== Kryptolebias marmoratus XP_017265499.1 (succinate dehydrogenase [ubiquinone] flavoprotein subunit, mitochondrial) ==

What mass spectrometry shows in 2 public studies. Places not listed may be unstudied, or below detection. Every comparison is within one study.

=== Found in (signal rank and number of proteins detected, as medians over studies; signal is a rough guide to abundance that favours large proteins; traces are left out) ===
• liver [rank 310 of 800 (1 study)]
• brain [rank 360 of 810 (1 study)]
• forebrain [rank 520 of 1200 (1 study)]